## Drosophila melanogaster glutaryl-CoA dehydrogenase (ETF) (152078_at) [Q9VMC6]

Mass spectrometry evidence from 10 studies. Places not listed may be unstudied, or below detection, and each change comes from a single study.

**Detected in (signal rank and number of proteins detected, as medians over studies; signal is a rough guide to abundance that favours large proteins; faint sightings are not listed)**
  flight muscle  rank 760 of 2200 (1 study)
  head  rank 1600 of 5300 (3 studies, 900 to 1700)
  midgut  rank 1000 of 1900 (2 studies, 490 to 1500)
  testis  rank 2100 of 5700 (1 study)
  S2R+ cells  rank 2200 of 4200 (1 study)
  prepupa  rank 3800 of 6900 (1 study)

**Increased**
  salm knockdown vs wild type [indirect flight muscles of adult Drosophila melanogaster]: 1.7x (n=2)